## NCU08824 (Molybdopterin binding domain-containing protein) in Neurospora crassa [Q7S8Z1]

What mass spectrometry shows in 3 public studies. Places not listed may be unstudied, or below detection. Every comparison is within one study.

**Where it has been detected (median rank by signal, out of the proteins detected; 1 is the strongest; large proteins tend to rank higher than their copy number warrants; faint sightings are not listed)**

• cultured cells; no. 620 of 3200 (2 studies, 540 to 710)
• conidia; no. 1200 of 3600 (1 study)
• mycelium; no. 1300 of 3600 (1 study)